**LOC102556347 – Carbonyl reductase in Rattus norvegicus**

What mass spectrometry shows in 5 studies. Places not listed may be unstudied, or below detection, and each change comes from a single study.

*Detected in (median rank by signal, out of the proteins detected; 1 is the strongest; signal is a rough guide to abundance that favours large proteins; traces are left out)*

* colon [no. 120 of 1800 (1 study)]
* neurointermediate lobe of pituitary [no. 3500 of 7000 (1 study)]

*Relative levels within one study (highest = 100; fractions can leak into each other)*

* testis 100

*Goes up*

* 7-day myotubes vs undifferentiated myoblasts, in membrane-enriched fraction of rat L6 myoblast cell line differentiated into myotubes: 1.6x (n=3)

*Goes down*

* NHE6 knockout vs wild type, in hippocampus of 8.5-month-old male rats: 1.4x (n=7)

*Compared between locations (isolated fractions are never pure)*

* testis vs kidney, in Rattus norvegicus: quantified only in testis (n=4)